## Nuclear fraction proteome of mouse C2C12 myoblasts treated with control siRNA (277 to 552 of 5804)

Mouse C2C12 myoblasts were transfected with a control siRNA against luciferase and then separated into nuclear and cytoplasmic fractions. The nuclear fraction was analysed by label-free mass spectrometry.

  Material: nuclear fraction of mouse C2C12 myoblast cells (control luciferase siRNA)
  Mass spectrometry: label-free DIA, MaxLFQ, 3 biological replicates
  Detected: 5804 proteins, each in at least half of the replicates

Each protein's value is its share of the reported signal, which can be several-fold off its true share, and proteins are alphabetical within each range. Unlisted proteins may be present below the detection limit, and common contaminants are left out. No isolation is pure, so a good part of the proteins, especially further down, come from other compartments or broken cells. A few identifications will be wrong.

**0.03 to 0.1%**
Aatf (Protein AATF): usual location: nucleus and nucleolus; Abcd3 (ATP-binding cassette sub-family D member 3): usual location: peroxisome; Acin1 (Apoptotic chromatin condensation inducer in the nucleus): usual location: nucleus and nucleoplasm; Aldh18a1 (Delta-1-pyrroline-5-carboxylate synthase): usual location: mitochondrion; Anapc2 (Anaphase-promoting complex subunit 2); Ap2a1 (AP-2 complex subunit alpha-1): usual location: cell membrane and membrane; Ap2a2 (AP-2 complex subunit alpha-2): usual location: cell membrane and membrane; Ap2m1 (AP-2 complex subunit mu): usual location: cell membrane and membrane; Api5 (Apoptosis inhibitor 5): usual location: nucleus and cytoplasm; Apool (MICOS complex subunit Mic27): usual location: mitochondrion; Arpc1b (Actin-related protein 2/3 complex subunit 1B): usual location: cytoplasm and cytoskeleton; Asxl2 (Putative Polycomb group protein ASXL2): usual location: nucleus; Atad1 (Outer mitochondrial transmembrane helix translocase): usual location: mitochondrion and peroxisome; Atp5f1c (ATP synthase F(1) complex subunit gamma, mitochondrial): usual location: mitochondrion; Atp5pb (ATP synthase peripheral stalk subunit b, mitochondrial): usual location: mitochondrion; Atp6v0d1 (V-type proton ATPase subunit d 1): usual location: membrane and lysosome; Basp1 (Brain acid soluble protein 1): usual location: cell membrane and cell projection; Baz1a (Bromodomain adjacent to zinc finger domain protein 1A): usual location: nucleus; Bptf (Bromodomain PHD finger transcription factor); Brd4 (Bromodomain-containing protein 4): usual location: nucleus and chromosome; Caprin1 (Caprin-1): usual location: cytoplasm and cytoplasmic ribonucleoprotein granule; Capza2 (F-actin-capping protein subunit alpha-2); Capzb (F-actin-capping protein subunit beta): usual location: cytoplasm and cytoskeleton; Cav1 (Caveolin-1): usual location: Golgi and cell membrane; Cavin1 (Caveolae-associated protein 1): usual location: membrane and caveola; Ccar1 (Cell division cycle and apoptosis regulator protein 1): usual location: cytoplasm and perinuclear region; Cct8 (T-complex protein 1 subunit theta): usual location: cytoplasm and cytoskeleton.
Cfl2 (Cofilin-2): usual location: nucleus and cytoplasm; Chd4 (Chromodomain-helicase-DNA-binding protein 4): usual location: nucleus and cytoplasm; Chtop (Chromatin target of PRMT1 protein): usual location: nucleus and nucleolus; Col18a1 (Collagen alpha-1(XVIII) chain): usual location: secreted and extracellular space; Coro1c (Coronin-1C): usual location: cell membrane and cell projection; Cpsf1 (Cleavage and polyadenylation specificity factor subunit 1): usual location: nucleus and nucleoplasm; Cpsf4 (Cleavage and polyadenylation specificity factor subunit 4): usual location: nucleus; Crocc (Rootletin): usual location: cytoplasm and cytoskeleton; Csnk2b (Casein kinase II subunit beta): usual location: nucleus; Cstf2 (Cleavage stimulation factor subunit 2): usual location: nucleus; Ctnnbl1 (Beta-catenin-like protein 1): usual location: nucleus; Cyb5r3 (NADH-cytochrome b5 reductase 3): usual location: endoplasmic reticulum and mitochondrion; Cyc1 (Cytochrome c1, heme protein, mitochondrial): usual location: mitochondrion; Ddost (Dolichyl-diphosphooligosaccharide--protein glycosyltransferase 48 kDa subunit): usual location: endoplasmic reticulum; Ddx1 (ATP-dependent RNA helicase DDX1): usual location: nucleus and cytoplasm; Ddx17 (Probable ATP-dependent RNA helicase DDX17): usual location: nucleus and nucleolus; Ddx18 (ATP-dependent RNA helicase DDX18): usual location: nucleus and nucleolus; Ddx27 (Probable ATP-dependent RNA helicase DDX27): usual location: nucleus and nucleolus; Ddx39b (Spliceosome RNA helicase Ddx39b): usual location: nucleus and cytoplasm; Ddx46 (Probable ATP-dependent RNA helicase DDX46): usual location: nucleus and cajal body; Ddx47 (Probable ATP-dependent RNA helicase DDX47): usual location: nucleus and nucleolus; Ddx54 (ATP-dependent RNA helicase DDX54): usual location: nucleus and nucleolus; Ddx6 (Probable ATP-dependent RNA helicase DDX6): usual location: cytoplasm and p-body; Dhx9 (ATP-dependent RNA helicase A): usual location: nucleus and nucleoplasm; Dlat (Dihydrolipoyllysine-residue acetyltransferase component of pyruvate dehydrogenase complex, mitochondrial): usual location: mitochondrion; Dnaja2 (DnaJ homolog subfamily A member 2): usual location: membrane; Dnajc11 (DnaJ homolog subfamily C member 11): usual location: mitochondrion.
Dnttip2 (Deoxynucleotidyltransferase terminal-interacting protein 2): usual location: nucleus and nucleolus; Dpysl2 (Dihydropyrimidinase-related protein 2): usual location: cytoplasm and cytosol; Dpysl3 (Dihydropyrimidinase-related protein 3): usual location: cytoplasm and cell projection; Dync1h1 (Cytoplasmic dynein 1 heavy chain 1): usual location: cytoplasm and cytoskeleton; Eef1a1 (Elongation factor 1-alpha 1): usual location: cytoplasm and nucleus; Eef1g (Elongation factor 1-gamma); Eef2 (Elongation factor 2): usual location: cytoplasm and nucleus; Efhd2 (EF-hand domain-containing protein D2): usual location: membrane raft; Eif4a1 (Eukaryotic initiation factor 4A-I): usual location: cytoplasm and perinuclear region; Emd (Emerin): usual location: nucleus; Eno1 (Alpha-enolase): usual location: cytoplasm and cell membrane; Erh (Enhancer of rudimentary homolog): usual location: nucleus; Erlin2 (Erlin-2): usual location: endoplasmic reticulum; Fip1l1 (Pre-mRNA 3'-end-processing factor FIP1): usual location: nucleus; Fn1 (Fibronectin): usual location: secreted and extracellular space; Fubp3 (Far upstream element (FUSE)-binding protein 3); G3bp2 (Ras GTPase-activating protein-binding protein 2): usual location: cytoplasm and stress granule; Glyr1 (Cytokine-like nuclear factor N-PAC): usual location: nucleus and chromosome; Gna13 (Guanine nucleotide-binding protein subunit alpha-13): usual location: membrane and melanosome; Gnb1 (Guanine nucleotide-binding protein G(I)/G(S)/G(T) subunit beta-1); Gtf2i (General transcription factor II-I): usual location: cytoplasm and nucleus; Hdac2 (Histone deacetylase 2): usual location: nucleus and cytoplasm; Heatr1 (HEAT repeat-containing protein 1); Hip1 (Huntingtin-interacting protein 1): usual location: cytoplasm and nucleus; Hmga1 (High mobility group protein HMG-I/HMG-Y): usual location: nucleus and chromosome; Hnrnpr (Heterogeneous nuclear ribonucleoprotein R); Hnrnpul2 (Heterogeneous nuclear ribonucleoprotein U-like protein 2): usual location: nucleus.
Hspa1b/Hspa1a (Heat shock 70 kDa protein 1B): usual location: cytoplasm and cytoskeleton; Hspa5 (Endoplasmic reticulum chaperone BiP): usual location: endoplasmic reticulum and melanosome; Hspa9 (Stress-70 protein, mitochondrial): usual location: mitochondrion and nucleus; Hspb1 (Heat shock protein beta-1): usual location: cytoplasm and nucleus; Hspd1 (60 kDa heat shock protein, mitochondrial): usual location: mitochondrion; Ide (Insulin-degrading enzyme): usual location: cytoplasm and cytosol; Ilf3 (Interleukin enhancer-binding factor 3): usual location: nucleus and nucleolus; Ints1 (Integrator complex subunit 1): usual location: nucleus; Ints3 (Integrator complex subunit 3): usual location: nucleus and cytoplasm; Ints8 (Integrator complex subunit 8): usual location: nucleus and chromosome; Ints9 (Integrator complex subunit 9): usual location: nucleus and cytoplasm; Iws1 (Protein IWS1 homolog): usual location: nucleus; Kdm1a (Lysine-specific histone demethylase 1A): usual location: nucleus and chromosome; Khdrbs1 (KH domain-containing, RNA-binding, signal transduction-associated protein 1): usual location: nucleus and cytoplasm; Khsrp (Far upstream element-binding protein 2): usual location: nucleus and cytoplasm; Kif2a (Kinesin-like protein KIF2A): usual location: cytoplasm and cytoskeleton; Kpna3 (Importin subunit alpha-4): usual location: cytoplasm and nucleus; Kras (GTPase KRas): usual location: cell membrane and endomembrane system; Ktn1 (Kinectin): usual location: endoplasmic reticulum; Lamtor3 (Ragulator complex protein LAMTOR3): usual location: late endosome membrane; Lbr (Delta(14)-sterol reductase LBR): usual location: nucleus and cytoplasm; Ldha (L-lactate dehydrogenase A chain): usual location: cytoplasm; Lemd2 (LEM domain-containing protein 2): usual location: nucleus and cytoplasm; Lgals3 (Galectin-3): usual location: cytoplasm and nucleus; Lmo7 (LIM domain only 7); Lsm2 (U6 snRNA-associated Sm-like protein LSm2): usual location: nucleus; Lyar (Cell growth-regulating nucleolar protein): usual location: nucleus and nucleolus.
Mad1l1 (Mitotic spindle assembly checkpoint protein MAD1): usual location: nucleus and chromosome; Magoh/Magohb (Protein mago nashi homolog): usual location: nucleus and cytoplasm; Map7d1 (MAP7 domain-containing protein 1): usual location: cytoplasm and cytoskeleton; Mdn1 (Midasin); Mre11 (Double-strand break repair protein MRE11): usual location: nucleus and chromosome; Mta1 (Metastasis-associated protein MTA1): usual location: nucleus and cytoplasm; Mtch1 (Mitochondrial carrier homolog 1): usual location: mitochondrion; Mtch2 (Mitochondrial carrier homolog 2): usual location: mitochondrion; Myh9 (Myosin-9): usual location: cytoplasm and cytoskeleton; Myo1c (Unconventional myosin-Ic): usual location: cytoplasm and nucleus; Nat10 (RNA cytidine acetyltransferase): usual location: nucleus and nucleolus; Nbn (Nibrin): usual location: nucleus and chromosome; Ndufa9 (NADH dehydrogenase [ubiquinone] 1 alpha subcomplex subunit 9, mitochondrial): usual location: mitochondrion; Ndufs3 (NADH dehydrogenase [ubiquinone] iron-sulfur protein 3, mitochondrial): usual location: mitochondrion; Ndufs8 (NADH dehydrogenase [ubiquinone] iron-sulfur protein 8, mitochondrial): usual location: mitochondrion; Nefl (Neurofilament light polypeptide): usual location: cell projection and axon; Nefm (Neurofilament medium polypeptide): usual location: cytoplasm and cytoskeleton; Nfix (Nuclear factor 1 X-type): usual location: nucleus; Nhp2 (H/ACA ribonucleoprotein complex subunit 2): usual location: nucleus and nucleolus; Nip7 (60S ribosome subunit biogenesis protein NIP7 homolog): usual location: nucleus and nucleolus; Noc2l (Nucleolar complex protein 2 homolog): usual location: nucleus and nucleoplasm; Noc3l (Nucleolar complex protein 3 homolog): usual location: nucleus and nucleolus; Nol9 (Polynucleotide 5'-hydroxyl-kinase NOL9): usual location: nucleus and nucleolus; Nop56 (Nucleolar protein 56): usual location: nucleus and nucleolus; Nup107 (Nuclear pore complex protein Nup107): usual location: nucleus and nuclear pore complex; Nup133 (Nuclear pore complex protein Nup133): usual location: nucleus and nuclear pore complex; Nup153 (Nuclear pore complex protein Nup153): usual location: nucleus and nuclear pore complex.
Nup214 (Nuclear pore complex protein Nup214): usual location: nucleus and nuclear pore complex; Nup35 (Nucleoporin NUP35): usual location: nucleus and nuclear pore complex; Nup50 (Nuclear pore complex protein Nup50): usual location: nucleus and nuclear pore complex; Nup85 (Nuclear pore complex protein Nup85): usual location: nucleus and nuclear pore complex; Nup88 (Nuclear pore complex protein Nup88): usual location: nucleus and nuclear pore complex; Nvl (Nuclear valosin-containing protein-like): usual location: nucleus and nucleolus; Pabpc1 (Polyadenylate-binding protein 1): usual location: cytoplasm and stress granule; Paf1 (RNA polymerase II-associated factor 1 homolog): usual location: nucleus; Palm (Paralemmin-1): usual location: cell membrane and cell projection; Pcna (Proliferating cell nuclear antigen): usual location: nucleus; Pdlim1 (PDZ and LIM domain protein 1): usual location: cytoplasm and cytoskeleton; Pds5b (Sister chromatid cohesion protein PDS5 homolog B): usual location: nucleus; Pgam5 (Serine/threonine-protein phosphatase PGAM5, mitochondrial): usual location: mitochondrion; Phf5a (PHD finger-like domain-containing protein 5A): usual location: nucleus; Pkm (Pyruvate kinase PKM): usual location: cytoplasm and nucleus; Plrg1 (Pleiotropic regulator 1): usual location: nucleus; Poldip3 (Polymerase delta-interacting protein 3): usual location: nucleus and cytoplasm; Polr1c (DNA-directed RNA polymerases I and III subunit RPAC1): usual location: nucleus and cytoplasm; Polr2c (DNA-directed RNA polymerase II subunit RPB3): usual location: nucleus; Ppib (Peptidyl-prolyl cis-trans isomerase B): usual location: endoplasmic reticulum and melanosome; Ppih (Peptidyl-prolyl cis-trans isomerase H): usual location: nucleus and cytoplasm; Ppp1cc (Serine/threonine-protein phosphatase PP1-gamma catalytic subunit): usual location: cytoplasm and nucleus; Ppp2r1a (Serine/threonine-protein phosphatase 2A 65 kDa regulatory subunit A alpha isoform): usual location: cytoplasm and nucleus; Psip1 (PC4 and SFRS1-interacting protein): usual location: nucleus; Psmb7 (Proteasome subunit beta type-7): usual location: cytoplasm and nucleus; Psmd8 (26S proteasome non-ATPase regulatory subunit 8); Pspc1 (Paraspeckle component 1): usual location: nucleus and nucleolus.
Ptbp2 (Polypyrimidine tract-binding protein 2): usual location: nucleus; Rab1a (Ras-related protein Rab-1A): usual location: Golgi and endoplasmic reticulum; Rab1b (Ras-related protein Rab-1B): usual location: cytoplasm and membrane; Rab33b (Ras-related protein Rab-33B): usual location: Golgi and preautophagosomal structure membrane; Rab35 (Ras-related protein Rab-35): usual location: cell membrane and membrane; Rab5c (Ras-related protein Rab-5C): usual location: cell membrane and early endosome membrane; Rack1 (Small ribosomal subunit protein RACK1): usual location: cell membrane and cytoplasm; Rad50 (DNA repair protein RAD50): usual location: nucleus and chromosome; Rala (Ras-related protein Ral-A): usual location: cell membrane and cleavage furrow; Raly (RNA-binding protein Raly): usual location: nucleus; Ranbp2 (E3 SUMO-protein ligase RanBP2): usual location: nucleus and nuclear pore complex; Rap1a (Ras-related protein Rap-1A): usual location: cell membrane and cell junction; Rbm10 (RNA-binding protein 10): usual location: nucleus; Rbmx (RNA-binding motif protein, X chromosome): usual location: nucleus; Rnps1 (RNA-binding protein with serine-rich domain 1): usual location: nucleus and cytoplasm; Rpl10 (Large ribosomal subunit protein uL16): usual location: cytoplasm; Rpl10a (Large ribosomal subunit protein uL1): usual location: cytoplasm; Rpl13a (Large ribosomal subunit protein uL13): usual location: cytoplasm; Rpl17 (Large ribosomal subunit protein uL22): usual location: cytoplasm; Rpl18a (Large ribosomal subunit protein eL20): usual location: cytoplasm; Rpl28 (Large ribosomal subunit protein eL28): usual location: cytoplasm; Rpl29 (Large ribosomal subunit protein eL29): usual location: cytoplasm; Rpl3 (Large ribosomal subunit protein uL3): usual location: nucleus and nucleolus; Rpl36 (Large ribosomal subunit protein eL36): usual location: cytoplasm and cytosol; Rpl5 (Large ribosomal subunit protein uL18): usual location: cytoplasm and nucleus; Rpl6 (Large ribosomal subunit protein eL6): usual location: cytoplasm and cytosol; Rpl7l1 (Large ribosomal subunit protein uL30-like 1).
Rpl9 (Large ribosomal subunit protein uL6): usual location: cytoplasm; Rplp0 (Large ribosomal subunit protein uL10): usual location: nucleus and cytoplasm; Rplp2 (Large ribosomal subunit protein P2); Rpn1 (Dolichyl-diphosphooligosaccharide--protein glycosyltransferase subunit 1): usual location: endoplasmic reticulum; Rpn2 (Dolichyl-diphosphooligosaccharide--protein glycosyltransferase subunit 2): usual location: endoplasmic reticulum; Rps10 (Small ribosomal subunit protein eS10): usual location: cytoplasm and nucleus; Rps12 (Small ribosomal subunit protein eS12): usual location: nucleus and nucleolus; Rps15 (Small ribosomal subunit protein uS19): usual location: cytoplasm; Rps19 (Small ribosomal subunit protein eS19): usual location: cytoplasm and nucleus; Rps23 (Small ribosomal subunit protein uS12): usual location: cytoplasm and cytosol; Rps24 (Small ribosomal subunit protein eS24): usual location: cytoplasm and nucleus; Rps27 (Small ribosomal subunit protein eS27): usual location: cytoplasm and nucleus; Rps27l (Small ribosomal subunit protein eS27-like); Rps5 (Small ribosomal subunit protein uS7): usual location: cytoplasm and nucleus; Rpsa (Small ribosomal subunit protein uS2): usual location: cell membrane and cytoplasm; Rras2 (Ras-related protein R-Ras2): usual location: cell membrane and Golgi; Rrp12 (RRP12-like protein): usual location: nucleus and nucleolus; Rrp8 (Ribosomal RNA-processing protein 8): usual location: nucleus and nucleolus; Safb2 (Scaffold attachment factor B2): usual location: cytoplasm and nucleus; Scaf11 (SR-related CTD-associated factor 11); Sec13 (Protein SEC13 homolog): usual location: cytoplasmic vesicle and copii-coated vesicle membrane; Sf3a1 (Splicing factor 3A subunit 1): usual location: nucleus; Sf3a2 (Splicing factor 3A subunit 2): usual location: nucleus; Sf3b2 (Splicing factor 3B subunit 2): usual location: nucleus; Sfxn1 (Sideroflexin-1): usual location: mitochondrion; Sfxn3 (Sideroflexin-3): usual location: mitochondrion; Sin3a (Paired amphipathic helix protein Sin3a): usual location: nucleus and nucleolus.
Slc25a1 (Tricarboxylate transport protein, mitochondrial): usual location: mitochondrion; Slc25a11 (Mitochondrial 2-oxoglutarate/malate carrier protein): usual location: mitochondrion; Slc25a12 (Electrogenic aspartate/glutamate antiporter SLC25A12, mitochondrial): usual location: mitochondrion; Slc25a24 (Mitochondrial adenyl nucleotide antiporter SLC25A24): usual location: mitochondrion; Smarcb1 (SWI/SNF-related matrix-associated actin-dependent regulator of chromatin subfamily B member 1): usual location: nucleus; Smarcc2 (SWI/SNF complex subunit SMARCC2): usual location: nucleus; Smarcd3 (SWI/SNF-related matrix-associated actin-dependent regulator of chromatin subfamily D member 3): usual location: nucleus; Smarce1 (SWI/SNF-related matrix-associated actin-dependent regulator of chromatin subfamily E member 1): usual location: nucleus; Smc1a (Structural maintenance of chromosomes protein 1A): usual location: nucleus and chromosome; Smc3 (Structural maintenance of chromosomes protein 3): usual location: nucleus and chromosome; Smpd4 (Sphingomyelin phosphodiesterase 4): usual location: endoplasmic reticulum and Golgi; Snrnp40 (U5 small nuclear ribonucleoprotein 40 kDa protein): usual location: nucleus; Snrpb/Snrpn (Small nuclear ribonucleoprotein-associated protein B): usual location: cytoplasm and cytosol; Snrpd1 (Small nuclear ribonucleoprotein Sm D1): usual location: cytoplasm and cytosol; Snrpe (Small nuclear ribonucleoprotein E): usual location: cytoplasm and cytosol; Snrpg (Small nuclear ribonucleoprotein G): usual location: cytoplasm and cytosol; Sorcs2 (VPS10 domain-containing receptor SorCS2): usual location: cell membrane and cell projection; Sptan1 (Spectrin alpha chain, non-erythrocytic 1): usual location: cytoplasm and cytoskeleton; Sptbn1 (Spectrin beta chain, non-erythrocytic 1): usual location: cytoplasm and cytoskeleton; Srrt (Serrate RNA effector molecule homolog): usual location: nucleus and nucleoplasm; Srsf5 (Serine/arginine-rich splicing factor 5): usual location: nucleus; Srsf9 (Serine/arginine-rich splicing factor 9): usual location: nucleus; Stag2 (Cohesin subunit SA-2): usual location: nucleus and chromosome; Stom (Stomatin): usual location: cell membrane and cytoplasm; Stoml2 (Stomatin-like protein 2, mitochondrial): usual location: cell membrane and mitochondrion; Sun2 (SUN domain-containing protein 2): usual location: nucleus and endosome membrane; Sympk (Symplekin): usual location: cytoplasm and cytoskeleton.
Synpo (Synaptopodin): usual location: cytoplasm and cytoskeleton; Tbl1x (F-box-like/WD repeat-containing protein TBL1X): usual location: nucleus; Tcof1 (Treacle protein): usual location: nucleus and nucleolus; Timm23 (Mitochondrial import inner membrane translocase subunit Tim23): usual location: mitochondrion; Tln1 (Talin-1): usual location: cell projection and ruffle membrane; Tmed2 (Transmembrane emp24 domain-containing protein 2): usual location: cytoplasmic vesicle membrane and cytoplasmic vesicle; Tmed5 (Transmembrane emp24 domain-containing protein 5): usual location: endoplasmic reticulum and Golgi; Tmpo (Lamina-associated polypeptide 2, isoforms alpha/zeta): usual location: nucleus and chromosome; Tomm40 (Mitochondrial import receptor subunit TOM40 homolog): usual location: mitochondrion; Top1 (DNA topoisomerase 1): usual location: nucleus and nucleolus; Tor1aip1 (Torsin-1A-interacting protein 1): usual location: nucleus; Tubb4a (Tubulin beta-4A chain): usual location: cytoplasm and cytoskeleton; Txnl4a (Thioredoxin-like protein 4A): usual location: nucleus; Ubtf (Nucleolar transcription factor 1): usual location: nucleus and nucleolus; Uchl5 (Ubiquitin carboxyl-terminal hydrolase isozyme L5): usual location: cytoplasm and nucleus; Uhrf1 (E3 ubiquitin-protein ligase UHRF1): usual location: nucleus; Uqcrfs1 (Cytochrome b-c1 complex subunit Rieske, mitochondrial): usual location: mitochondrion; Urb2 (URB2 ribosome biogenesis 2 homolog (S. cerevisiae)); Usp14 (Ubiquitin carboxyl-terminal hydrolase 14): usual location: cytoplasm and cell membrane; Utp20 (Small subunit processome component 20 homolog): usual location: nucleus and nucleolus; Vapa (Vesicle-associated membrane protein-associated protein A): usual location: endoplasmic reticulum and cell membrane; Vapb (Vesicle-associated membrane protein-associated protein B): usual location: endoplasmic reticulum; Vcl (Vinculin): usual location: cell membrane and cell junction; Vcp (Transitional endoplasmic reticulum ATPase): usual location: cytoplasm and cytosol; Wdr1 (WD repeat-containing protein 1): usual location: cytoplasm and cytoskeleton; Wdr26 (WD repeat-containing protein 26): usual location: cytoplasm and nucleus; Wdr5 (WD repeat-containing protein 5): usual location: nucleus.
Wrnip1 (ATPase WRNIP1): usual location: nucleus and cytoplasm; Ybx3 (Y-box-binding protein 3): usual location: cytoplasm and nucleus; Yme1l1 (ATP-dependent zinc metalloprotease YME1L1): usual location: mitochondrion; Ywhae (14-3-3 protein epsilon): usual location: nucleus and cytoplasm; Ywhaz (14-3-3 protein zeta/delta): usual location: cytoplasm and melanosome; Znf326 (DBIRD complex subunit ZNF326): usual location: nucleus.